**Paraneoplastic antigen Ma3 homolog (Pnma3) in Mus musculus**

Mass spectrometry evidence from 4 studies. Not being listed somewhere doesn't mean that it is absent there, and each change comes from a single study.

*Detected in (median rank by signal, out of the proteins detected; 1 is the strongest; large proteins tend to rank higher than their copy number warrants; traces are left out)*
* brain — rank 6500 of 9400 (1 study)
* primary neurons — rank 6400 of 9200 (1 study)

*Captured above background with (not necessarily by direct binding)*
* streptavidin pull-downs from medial forebrain bundle of adult mice with APEX2 expressed in dopaminergic neurons; APEX2 labeling vs APEX2-negative control: 7.3-fold (n=4)
* streptavidin pull-downs from ventral midbrain of adult mice with APEX2 expressed in dopaminergic neurons; APEX2 labeling vs APEX2-negative control: 17-fold (n=4)

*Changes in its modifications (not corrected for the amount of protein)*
* S405 phosphorylation (Q8JZW8): hippocampus of adult male C57BL/6N mice; pilocarpine-induced status epilepticus vs mock treatment, both 4 h after, diazepam given to both: 1.4-fold lower (n=4)
* S405 phosphorylation (Q8JZW8): hippocampus of adult male C57BL/6N mice; pilocarpine-induced status epilepticus vs mock treatment, both 24 h after, diazepam given to both: 1.8-fold lower (n=4)